# Staphylococcus aureus SAOUHSC_01107 dITP/XTP pyrophosphatase

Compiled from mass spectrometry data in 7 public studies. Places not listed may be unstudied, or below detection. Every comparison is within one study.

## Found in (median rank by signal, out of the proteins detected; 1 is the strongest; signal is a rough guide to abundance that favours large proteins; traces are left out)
cultured cells: rank 530 of 1500 (5 studies, 270 to 910)

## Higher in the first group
TiO2 nanotube surface vs plain 3D-printed titanium surface, in Staphylococcus aureus NCTC 8325 bacteria adhered to 3D-printed Ti-6Al-4V ELI surfaces for 8 h: quantified only in TiO2 nanotubes (n=3)

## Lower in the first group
A549 cell infection environment vs TSB medium, in ciprofloxacin-resistant Staphylococcus aureus (strain NCTC 8325 background): 2-fold (n=3)
A549 cell infection environment vs TSB medium, in ciprofloxacin-sensitive Staphylococcus aureus (strain NCTC 8325 background): 2-fold (n=3)
ciprofloxacin-resistant vs ciprofloxacin-sensitive strain, both in TSB medium, in ciprofloxacin-resistant Staphylococcus aureus (strain NCTC 8325 background) vs ciprofloxacin-sensitive Staphylococcus aureus (strain NCTC 8325 background): 1.6-fold (n=3)
monensin-resistant mutant 2 vs susceptible parent strain, in Staphylococcus aureus USA300 JE2 strains grown in Mueller-Hinton broth: 1.3-fold (n=2)
monensin-resistant mutant 3 vs susceptible parent strain, in Staphylococcus aureus USA300 JE2 strains grown in Mueller-Hinton broth: 2.1-fold (n=2)
monensin-resistant mutant 4 vs susceptible parent strain, in Staphylococcus aureus USA300 JE2 strains grown in Mueller-Hinton broth: 1.8-fold (n=2)